## Arabidopsis thaliana Uncharacterized protein At3g12050 (At3g12050) [AT3G12050]

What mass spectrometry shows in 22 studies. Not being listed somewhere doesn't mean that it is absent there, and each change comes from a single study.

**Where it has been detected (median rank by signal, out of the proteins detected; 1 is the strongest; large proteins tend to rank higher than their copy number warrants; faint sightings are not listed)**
dry seed [#800 of 2800 (1 study)]
seedling [#1400 of 4700 (9 studies, middle half 1000 to 1700)]
rosette [#1100 of 2500 (1 study)]
whole plant [#1500 of 4500 (4 studies, 390 to 2300)]
root [#2100 of 7600 (3 studies, 940 to 5100)]
leaf [#1600 of 3100 (6 studies, 1000 to 1900)]